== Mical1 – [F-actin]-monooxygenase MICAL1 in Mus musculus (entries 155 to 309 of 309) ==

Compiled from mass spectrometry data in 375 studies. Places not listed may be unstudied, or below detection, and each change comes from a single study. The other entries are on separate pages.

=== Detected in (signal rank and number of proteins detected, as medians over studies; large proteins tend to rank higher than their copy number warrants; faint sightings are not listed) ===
  embryonic stem cells  #2800 of 5600 (17 studies, middle half 2600 to 3000)
  3T3-L1 adipocytes  #2000 of 3000 (1 study)
  pluripotent stem cells  #3100 of 7000 (1 study)
  embryonic cerebral cortex  #3100 of 6200 (2 studies, 3000 to 3100)
  epididymal white adipose tissue  #3300 of 6700 (2 studies, 3200 to 3300)
  ML-1 cells  #3300 of 7000 (1 study)
  gastruloids  #2800 of 5000 (1 study)
  E0771 cells  #3100 of 6000 (1 study)
  BV-2 cells  #3200 of 6200 (3 studies, 2900 to 4300)
  adipose tissue  #3300 of 6500 (1 study)
  immortalized macrophages  #2800 of 4900 (1 study)
  thalamus  #3900 of 8800 (1 study)
  heart  #2900 of 4900 (12 studies, middle half 2300 to 3100)
  skeletal muscle  #3000 of 5100 (4 studies, 1700 to 4000)
  primary myoblasts  #3300 of 6000 (1 study)
  brain endothelial cells  #3200 of 5500 (3 studies, 2000 to 3700)
  brain  #3700 of 7400 (13 studies, middle half 2900 to 4100)
  spinal cord neural stem cells  #3200 of 5400 (1 study)
  circle of Willis  #2800 of 4000 (1 study)
  visceral adipose tissue  #4100 of 8700 (1 study)
  N9 microglia  #3600 of 6300 (1 study)
  subcutaneous adipose tissue  #4200 of 8700 (1 study)
  J774A.1 cells  #3500 of 5900 (1 study)
  liver  #3600 of 6200 (9 studies, middle half 3100 to 4700)
  hypothalamus  #3600 of 6300 (3 studies, 2300 to 4100)
  cardiomyocytes  #3400 of 5500 (1 study)
  nucleus accumbens  #3400 of 5400 (1 study)
  retina  #4100 of 7500 (2 studies, 3400 to 4800)
  hippocampus  #4000 of 7300 (7 studies, 2700 to 4900)
  lung adenocarcinoma cells  #3500 of 5500 (1 study)
  bEnd.3 cells  #3600 of 5600 (1 study)
  left ventricle  #3300 of 4800 (3 studies, 2800 to 3400)
  cerebellum  #4000 of 6900 (3 studies, 4000 to 4300)
  prefrontal cortex  #3800 of 6200 (1 study)
  NIH-3T3 cells  #4000 of 6800 (1 study)
  intestinal epithelial cells  #4200 of 7300 (1 study)
  cerebral cortex  #4100 of 6800 (5 studies, 2800 to 4500)
  kidney  #4600 of 8200 (3 studies, 2300 to 4600)
  Neuro-2a cells  #4400 of 7200 (2 studies, 4000 to 4800)
  diaphragm  #4100 of 6100 (1 study)
  cortical neurons  #4300 of 6700 (2 studies, 3300 to 5400)
  brown adipose tissue  #4900 of 7900 (1 study)
  hippocampal neurons  #5000 of 8000 (1 study)
  primary neurons  #5500 of 9200 (1 study)

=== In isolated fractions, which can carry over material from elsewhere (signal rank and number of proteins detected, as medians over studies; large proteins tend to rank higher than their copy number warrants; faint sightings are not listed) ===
  bone marrow neutrophils, neutrophil extracellular traps  #530 of 4600 (1 study)
  bone marrow-derived macrophages, phagosomes  #430 of 2100 (1 study)
  bone marrow, cytoplasm  #820 of 7300 (1 study)
  intestinal organoids, mitochondria  #500 of 2700 (1 study)
  primary myoblasts, cytoplasm  #610 of 3800 (1 study)
  bone marrow neutrophils, neutrophil extracellular traps (Mus musculus with SFTS virus)  #730 of 4200 (1 study)
  C2C12 cells, cytoplasm  #1200 of 6900 (1 study)
  brain microvessels, microvascular fragments  #1600 of 9100 (1 study)
  heart left ventricle, soluble fraction  #1600 of 5500 (1 study)
  bone marrow, membranes  #2300 of 8500 (1 study)

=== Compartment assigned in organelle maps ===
  cytosol  E14TG2a cells

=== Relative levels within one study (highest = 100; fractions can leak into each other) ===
  mesangial cells 100, glomerular endothelial cells 21
  spleen 100, thymus 95, lung 29
  cultured microglia 100, BV-2 cells 56, microglia 18
  brain 100, kidney 51, liver 49
  small intestine 100, lung 91, bone marrow 86, spleen 78, down to kidney 10
  sciatic nerve 100, dorsal root ganglion 71, paw skin 32, dorsal spinal cord 15
  fractions of neural stem cells: cytosol 100, whole 73, nucleus 20

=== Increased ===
  rapamycin vs no rapamycin, both with anti-IgM + anti-CD40 + IL-4 [primary B cells from mouse lymph nodes, activated in culture]: 1.7x (n=3)
  leukemia with heterozygous mutant IL7R vs control pro/pre-B cells [sorted CD45-intermediate B220-intermediate IgM-negative pro- and pre-B cell precursors from bone marrow of mice]: 1.9x (n=3)
  C. rodentium-attached vs non-attached cells, CRM12 infection at 6 dpi [EpCAM+ colonic epithelial cells sorted from distal colon of C57BL/6 mice]: 1.3x (n=3)
  mTOR inhibitor (48 h) vs untreated [mouse E14 embryonic stem cells]: 1.6x (n=3)
  Lsd1 knockout vs wild type [mouse CCE embryonic stem cells]: 1.4x (n=4)
  50 nM rapamycin (40 h) vs DMSO in Elp3 knockout cells [mouse EPP2 pancreatic cancer cells with doxycycline-induced Cas9]: 1.8x (n=5)
  medium from Atg7 knockout adipocytes vs medium from wild type adipocytes, both on high-fat diet [medium conditioned for 24 h by gonadal white adipose tissue adipocytes from high-fat-diet-fed mice]: 2.6x (n=4)
  heterozygous Chchd10 mutant knock-in vs wild type [heart tissue of mice]: 1.6x (n=4)
  cardiac-specific Cox10 knockout vs wild type [heart of young mice]: 1.8x (n=5)
  AAV wild-type Rbm20 vs PBS, in wild-type mice [hearts of mice]: 1.4x (n=4)
  Rbm20 R636Q knock-in vs wild type [NP-40 soluble fraction of left ventricles of 14-17 week old mice]: 1.3x (n=6)
  day 4 neutrophils vs day 0 progenitors, control cells [neutrophils differentiated from mouse Hoxb8 cells for 4 days vs mouse Hoxb8 cell-derived progenitors, before differentiation]: 1.9x (n=3)
  differentiated enterocyte-like state (Wnt inhibition with IWP-2) vs crypt-like state (Wnt stimulation with CHIR99021) [mini-gut organoids grown from mouse Lgr5+ intestinal stem cells in Matrigel]: 3.1x (n=3)
  differentiated (Wnt inhibition, IWP-2) vs crypt-like (Wnt stimulation, CHIR99021) [mini-gut organoids grown in Matrigel from mouse Lgr5+ intestinal stem cells]: 3x (n=3)
  4-OHT-induced Cdk8 deletion (Cdk8/19 knockout) vs ethanol vehicle [small intestinal organoids from VillinCreER T2 Cdk8 flox/flox Cdk19 knockout mice]: 1.6x (n=3)
  liver-specific Uox knockout vs control [kidney of mice with hepatocyte-specific Uox deletion and control mice]: 1.5x (n=6)
  CCl4 vs olive oil control [liver of male C57BL/6 mice]: 1.9x (n=3)
  hepatocyte Tsc1 knockout with RagA GTP vs wild type [livers of adult female mice after 24 h fasting]: 1.7x (n=4)
  hepatocyte-specific Atg7 knockout vs control [cytoplasmic fraction of livers from 3-month-old C57BL/6 mice]: 6.8x
  hepatocyte Atg7 knockout with p62 S351A vs control [cytoplasmic fraction of livers from 3-month-old C57BL/6 mice]: 7.4x
  HCC recurrence vs no recurrence [distant normal liver tissue of mice with hepatocellular carcinoma]: 1.7x (n=7)
  bleomycin vs saline, in Vcan heterozygous mice [lung tissue of mice]: 1.6x (n=3)
  tirapazamine-resistant subline (kept in 5 µM tirapazamine) vs parental line [mouse MH22a hepatoma cells]: 1.3x (n=3)
  monocytic MDSC vs TAM [purified monocytic myeloid-derived suppressor cells differentiated ex vivo from bone marrow of C57BL/6 mice vs ex vivo differentiated bone marrow-derived myeloid cells of C57BL/6 mice cultured in B16F0-MCSF conditioned medium]: 10x (n=3)
  cerulein-induced acute pancreatitis vs sham [pancreas of mice]: 2.3x (n=6)
  4 weeks vs 1 week of age [spleen of C57BL/6J mice]: 2.8x (n=10)
  activated (CD11a-positive) vs control (CD11a-negative) CD4+ T cells, in wild-type mice [flow-sorted splenic CD4+ T cells from Plasmodium chabaudi-infected mice at day 6 of infection]: 2x (n=3)

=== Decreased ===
  LPS + IL-4 stimulation vs naive [primary B cells from mouse lymph nodes, activated in culture]: 2.3x (n=3)
  activated vs naive [primary B cells from mouse lymph nodes]: 2.7x (n=3)
  LPS and IL-4 (24 h) vs naive [CD19+ B cells sorted from lymph nodes of adult C57BL/6 mice]: 1.7x (n=3)
  TLR9 ligand added vs none, in wild-type B cells stimulated with anti-IgM and anti-CD40 [splenic CD23+ B cells from mice, purified and stimulated in vitro]: 1.6x (n=4)
  TLR9 ligand added vs none, in Rock1 knockout B cells stimulated with anti-IgM and anti-CD40 [splenic CD23+ B cells from mice, purified and stimulated in vitro]: 1.6x (n=4)
  anti-CD40 + IL-4 (40 h) vs naive [B cells purified from lymph nodes of adult C57BL/6 mice]: 2.1x (n=3)
  anti-IgM (40 h) vs naive [B cells purified from lymph nodes of adult C57BL/6 mice]: 2.2x (n=3)
  anti-IgM + anti-CD40 (40 h) vs naive [B cells purified from lymph nodes of adult C57BL/6 mice]: 2.8x (n=3)
  anti-IgM + anti-CD40 + IL-4 (40 h) vs naive [B cells purified from lymph nodes of adult C57BL/6 mice]: 2.6x (n=3)
  anti-IgM + IL-4 (40 h) vs naive [B cells purified from lymph nodes of adult C57BL/6 mice]: 2.3x (n=3)
  LPS (48 h) vs untreated, wild type [bone marrow-derived macrophages from mice]: 3.7x (n=3)
  CD3/CD28 activation for 24 h vs non-stimulated, empty vector [primary CD4+ T cells from mice transduced with an empty vector]: 1.7x (n=4)
  CD3/CD28 activation for 48 h vs non-stimulated, empty vector [primary CD4+ T cells from mice transduced with an empty vector]: 1.9x (n=4)
  CD3/CD28 stimulation for 48 h vs not stimulated, Foxk1 knockout [CD8+ T cells from wild-type mice]: 1.9x (n=4)
  wild-type C. rodentium-attached cells (6 dpi) vs uninfected [EpCAM+ colonic epithelial cells sorted from distal colon of C57BL/6 mice]: 1.5x (n=3)
  CRM12 C. rodentium-attached cells (6 dpi) vs uninfected [EpCAM+ colonic epithelial cells sorted from distal colon of C57BL/6 mice]: 1.5x (n=3)
  CYLD-deficient vs wild-type, day 3 of reprogramming [mouse embryonic fibroblasts and early iPSC colonies during reprogramming with Yamanaka factors]: 1.7x (n=3)
  CYLD-deficient vs wild-type, day 4 of reprogramming [mouse embryonic fibroblasts and early iPSC colonies during reprogramming with Yamanaka factors]: 2.1x (n=3)
  72 h of epiblast-like cell induction vs untreated [mouse embryonic stem cells (E14TG2a) differentiated towards epiblast-like cells]: 1.6x (n=4)
  serum/LIF steady state vs 2iL ground state [mouse E14Tg2a embryonic stem cells]: 1.7x (n=3)
  epiblast-like stem cells (72 h) vs 2iL ground state [mouse E14Tg2a embryonic stem cells]: 2.1x (n=3)
  2iL to serum/LIF for 7 days vs 2iL [mouse E14Tg2a embryonic stem cells]: 2x (n=3)
  wild-type LSD1 rescue vs Lsd1 knockout [mouse CCE embryonic stem cells]: 1.4x (n=4)
  epiblast-like cells (48 h differentiation) vs naive embryonic stem cells, both wild type [epiblast-like cells differentiated for 48 h from mouse J1 embryonic stem cells vs naive mouse J1 embryonic stem cells cultured in 2i/LIF]: 2.5x (n=3)
  72 h vs 0 h [mouse embryonic stem cell-derived gastruloids]: 2.2x (n=3)
  96 h vs 0 h [mouse embryonic stem cell-derived gastruloids]: 1.7x (n=3)
  LPS (24 h) vs untreated, in wild type cells [immortalized adult-derived mouse microglial (IMG) cells]: 1.8x (n=3)
  LPS (24 h) vs untreated, in Kdm5b knockout cells [immortalized adult-derived mouse microglial (IMG) cells]: 2x (n=3)
  Pam3CSK4 (100 ng/mL, 6 h) vs untreated [immortalized bone-marrow-derived macrophages from mice]: 3.6x (n=3)
  transfected Kdo2-lipid A (1 ng/mL, 24 h) vs untreated [immortalized bone-marrow-derived macrophages from mice]: 2.4x (n=3)
  Pam3CSK4 priming then transfected Kdo2-lipid A vs untreated [immortalized bone-marrow-derived macrophages from mice]: 3.2x (n=3)
  LPS (6 h) vs untreated [immortalized mouse macrophages (wild type)]: 3.3x (n=3)
  LPS (24 h) vs untreated [immortalized mouse macrophages (wild type)]: 3.2x (n=3)
  LPS (6 h) vs untreated, in MARCKS knockout cells [immortalized mouse macrophages with CRISPR MARCKS knockout]: 3.6x (n=3)
  LPS (24 h) vs untreated, in MARCKS knockout cells [immortalized mouse macrophages with CRISPR MARCKS knockout]: 8.6x (n=3)
  high-fat diet-induced obesity vs chow-fed control [inguinal white adipose tissue of adult male C57BL/6J mice]: 1.8x (n=5)
  wild-type Citrobacter rodentium infection vs uninfected [intestinal epithelial cells isolated from the colon of mice]: 1.4x (n=2)
  4 weeks vs 1 week of age [kidney of C57BL/6J mice]: 2.3x (n=10)
  lanifibranor (30 mg/kg, 21 days) vs vehicle [liver of female Lal-/- (lysosomal acid lipase-deficient) mice]: 1.6x (n=4)
  p62 T352A knock-in vs p62 wild type, both with hepatocyte Atg7 knockout [cytoplasmic fraction of livers from 3-month-old C57BL/6 mice]: 6.2x
  osmotic stress (sucrose 450 mosm/L, 24 h) vs control medium, both mock transfected [mouse embryonic fibroblast (MEF) cells]: 1.9x (n=5)
  retinoic acid (36 h) vs untreated [in vitro cultured undifferentiated spermatogonia from mouse testis]: 1.3x (n=3)
  cold (5 °C) vs thermoneutral (30 °C), 3 weeks [subcutaneous white adipose tissue of male C57BL/6J mice]: 1.9x (n=5)
  Stat3 S727 mutant vs wild type [in vitro differentiated Th17 T cells from mouse]: 1.8x (n=4)

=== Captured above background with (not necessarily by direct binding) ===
  astrocyte TurboID endfoot pull-down vs tdTomato control pull-down, both PBS-injected [streptavidin pull-downs of biotinylated proteins from isolated cortical blood vessels of adult mice with astrocyte-specific AAV expression]: quantified only in TurboID PBS (n=3)
  BirA*-p130Cas proximity labelling vs BirA* alone [streptavidin pull-downs of biotinylated proteins from mouse im-PSC-C2 pancreatic fibroblasts]: quantified only in p130Cas bait (n=3)
  Advillin-Cre TurboID vs Cre-negative control, both given biotin water [streptavidin pull-downs from plantar paw skin of adult mice fed biotin water]: quantified only in TurboID peripheral terminals (n=9)

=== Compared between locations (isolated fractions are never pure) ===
  distal vs proximal colon epithelium [Mus musculus]: 1.7x higher (n=4)
  dorsal spinal cord vs dorsal root ganglia [Mus musculus]: 4.7x lower (n=6)
  kidney vs brain [Mus musculus]: 2x lower (n=2)
  Lgr5-high cells vs Lgr5-low cells [Mus musculus]: 2.3x lower (n=12)
  liver vs brain [Mus musculus]: 2x lower (n=2)
  lung vs kidney [Mus musculus]: quantified only in lung (n=3)
  lung vs liver, ZT10 [Mus musculus nuclear extract]: 10x higher (n=3)
  mesangial cells vs endothelial cells [Mus musculus]: 4.4x higher (n=5)
  nucleus vs whole cell input [mouse neural stem cells]: 3.3x lower (n=4)
  nucleus vs cytosol [mouse neural stem cells]: 4.7x lower (n=4)
  sorted mast cells vs total peritoneal exudate cells [Mus musculus]: 1.6x higher (n=6)
  somites vs anterior PSM at timepoint 2 [Mus musculus]: 1.6x lower (n=4)
  TIS vs parental cell lysate [Mus musculus T-cell blasts]: 1.7x higher (n=3)

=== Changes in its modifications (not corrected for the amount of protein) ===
  S777 phosphorylation (Q8VDP3): dexamethasone vs untreated, both insulin-stimulated [mouse 3T3-L1 adipocytes differentiated in culture]: 2.3x lower (n=4)
  S777 phosphorylation (Q8VDP3): dexamethasone vs untreated, both unstimulated [mouse 3T3-L1 adipocytes differentiated in culture]: 3.7x lower (n=4)
  S777 phosphorylation (Q8VDP3): JAK2 V617F vs wild-type JAK2, both untreated [mouse Ba/F3 pro-B cells expressing JAK2]: 1.8x lower (n=4)
  S781 phosphorylation (Q8VDP3): BCNU and auranofin (2 h) vs untreated, both without insulin [3T3-L1 adipocytes differentiated in culture from fibroblasts]: 1.8x lower (n=4)
  S781 phosphorylation (Q8VDP3): dexamethasone vs untreated, both insulin-stimulated [mouse 3T3-L1 adipocytes differentiated in culture]: 2.2x lower (n=4)
  S781 phosphorylation (Q8VDP3): dexamethasone vs untreated, both unstimulated [mouse 3T3-L1 adipocytes differentiated in culture]: 3.5x lower (n=4)